PS 44:9

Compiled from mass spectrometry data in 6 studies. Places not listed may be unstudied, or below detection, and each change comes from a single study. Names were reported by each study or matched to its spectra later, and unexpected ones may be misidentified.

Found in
  brain (Mus musculus) | 2 studies
  basal ganglia (Mus musculus) | 2 studies
  cerebellum (Mus musculus) | 2 studies
  cerebral cortex (Mus musculus) | 2 studies
  hippocampus (Mus musculus) | 2 studies
  hypothalamus (Mus musculus) | 2 studies
  medulla (Mus musculus) | 2 studies
  midbrain (Mus musculus) | 2 studies
  olfactory bulb (Mus musculus) | 2 studies
  pons (Mus musculus) | 2 studies
  thalamus (Mus musculus) | 2 studies
  BT-549 cells (Homo sapiens) | 1 study
  eye (Mus musculus) | 1 study
  sciatic nerve (Mus musculus) | 1 study
  spinal cord (Mus musculus) | 1 study

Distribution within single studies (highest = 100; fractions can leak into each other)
  Mus musculus: hypothalamus 100, olfactory bulb 59, hippocampus 49, basal ganglia 43, down to pons 27

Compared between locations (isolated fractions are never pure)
  olfactory bulb vs cerebral cortex, in brain regions of 92-week-old wild-type C57BL/6N mice: 1.7x higher (n=15)